Caenorhabditis elegans Neurexin-related protein bam-2 (bam-2) [G5ECL4]

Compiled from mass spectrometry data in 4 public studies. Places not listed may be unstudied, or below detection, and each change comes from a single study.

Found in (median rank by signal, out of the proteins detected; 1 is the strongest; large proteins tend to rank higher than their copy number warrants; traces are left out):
whole body	rank 3500 of 5300 (1 study)
young adult	rank 3600 of 5400 (1 study)

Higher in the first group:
soluble fraction of lysate from non-synchronized hsp-17 deletion Caenorhabditis elegans heated at 37 °C; added Sip1 vs no added chaperone: 1.6-fold (n=4)
whole adult Caenorhabditis elegans worms fed E. coli HT115; adult day 12 vs adult day 2, both control RNAi: 4-fold (n=5)